Title: SAUSA300_0916 Putative phosphoesterase SAUSA300_0916 in Staphylococcus aureus

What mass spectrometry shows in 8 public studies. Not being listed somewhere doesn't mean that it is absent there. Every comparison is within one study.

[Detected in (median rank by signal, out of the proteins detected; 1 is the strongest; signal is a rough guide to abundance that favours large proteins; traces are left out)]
• cultured cells	#200 of 1400 (7 studies, 72 to 580)

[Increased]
• secreted proteins (TCA-precipitated culture supernatant) of Staphylococcus aureus USA300 LAC grown in TSB for 15 h | xdrA mutant vs wild type, stationary phase (15 h) | 1.6x (n=3)
• cells of Staphylococcus aureus USA300 LAC grown in TSB | 6 h vs 3 h of growth | 4.2x (n=4)
• cells of Staphylococcus aureus USA300 LAC grown in TSB | 16 h vs 3 h of growth | 8.6x (n=4)
• secreted proteins from Staphylococcus aureus USA300 LAC cultures grown in TSB | 16 h vs 3 h of growth | 9.6x (n=4)

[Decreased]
• Staphylococcus aureus USA300 LAC wild-type cells grown in TSB | 500 µM 2,2-dipyridyl (6 h) vs untreated | 2.7x (n=3)
• Staphylococcus aureus USA300 JE2 cultures in BHI broth | cefazolin (16 µg/mL) vs untreated | 2.9x (n=3)